# Pseudomonas aeruginosa mrcA, Penicillin-binding protein 1A

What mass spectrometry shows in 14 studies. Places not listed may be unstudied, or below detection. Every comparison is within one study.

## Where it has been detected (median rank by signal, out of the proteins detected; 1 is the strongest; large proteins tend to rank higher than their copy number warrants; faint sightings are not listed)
- cultured cells (Pseudomonas aeruginosa with Pseudomonas phage WCHPA-P1) — rank 620 of 3400 (1 study)
- cultured cells (Pseudomonas aeruginosa with Pseudomonas phage phiKZ) — rank 890 of 3000 (2 studies, 520 to 1300)
- cultured cells — rank 1100 of 2800 (9 studies, middle half 970 to 1200)
- intracellular in epithelial cells (Pseudomonas aeruginosa with Homo sapiens) — rank 2300 of 4200 (1 study)

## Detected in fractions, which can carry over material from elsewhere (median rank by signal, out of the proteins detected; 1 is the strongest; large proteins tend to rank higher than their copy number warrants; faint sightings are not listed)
- cultured cells, extracellular vesicles — rank 280 of 1200 (1 study)
- cultured cells, membranes — rank 740 of 3600 (1 study)

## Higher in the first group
- Pseudomonas aeruginosa clinical isolate LESB58 grown in cation-adjusted Mueller-Hinton broth; carbenicillin (4 h) vs untreated 4 h control: 2.7× (n=4)

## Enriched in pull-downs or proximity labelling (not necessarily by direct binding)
- probe-labelled, biotin-enriched proteins from Pseudomonas aeruginosa PAO1 cells; heme probe IW28 vs DMSO: 2.4× (n=4)